# Annotated metabolites in the nervous tissue of adult female common prawns (Palaemon serratus)

The 'nervous gland' sampled here combines the eyestalk medulla, which houses the neuroendocrine X-organ–sinus gland complex, with the supraoesophageal ganglia (the brain). It was dissected from mature, gravid female common prawns and extracted in 75% methanol for untargeted reversed-phase LC-MS in positive ion mode.

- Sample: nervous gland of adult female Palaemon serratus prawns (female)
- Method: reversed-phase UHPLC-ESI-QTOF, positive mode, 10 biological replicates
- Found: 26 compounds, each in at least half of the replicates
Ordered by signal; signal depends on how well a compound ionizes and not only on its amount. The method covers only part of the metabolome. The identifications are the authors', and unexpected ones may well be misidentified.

1. Glutathione disulfide
2. Tryptophan
3. Hydroxykynurenine
4. Indole-3-acrylic acid
5. Guanosine
6. LPC 18:1
7. Kynurenine
8. CAR 16:0
9. LPE 18:1
10. Mannose 1-phosphate
11. LPE 18:0
12. Pantothenic acid
13. CAR 5:0
14. CAR 12:0
15. N-Formylhistidine
16. Riboflavin
17. Glutamyl-leucine
18. cGMP
19. CAR 10:0
20. CAR 6:0
21. Glutathione
22. Glu-Phe
23. Fructose 1-phosphate
24. NAD+
25. S-Adenosylhomocysteine
26. LPC 17:0

Oxidized glutathione leads the list, which may partly reflect oxidation during extraction. Tryptophan, kynurenine and 3-hydroxykynurenine are prominent; in arthropods 3-hydroxykynurenine is a precursor of the ommochrome eye pigments, so eyestalk tissue may contribute.